## Sus scrofa NP_001191212.1 (40S ribosomal protein S4, X isoform)

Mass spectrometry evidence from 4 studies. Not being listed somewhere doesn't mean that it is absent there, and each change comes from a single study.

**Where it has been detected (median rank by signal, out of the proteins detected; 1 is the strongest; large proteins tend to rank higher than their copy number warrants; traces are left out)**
muscle satellite cells [no. 180 of 2700 (1 study)]
skeletal muscle [no. 290 of 1800 (2 studies, 290 to 300)]
skeletal muscle (thigh) [no. 300 of 1700 (1 study)]
skeletal muscle (upper arm) [no. 310 of 1600 (1 study)]
mandibular alveolar bone [no. 180 of 400 (1 study)]
maxillary alveolar bone [no. 190 of 430 (1 study)]
triceps brachii muscle [no. 340 of 950 (1 study)]
biceps femoris muscle [no. 340 of 910 (1 study)]
heart [no. 490 of 1300 (2 studies, 440 to 530)]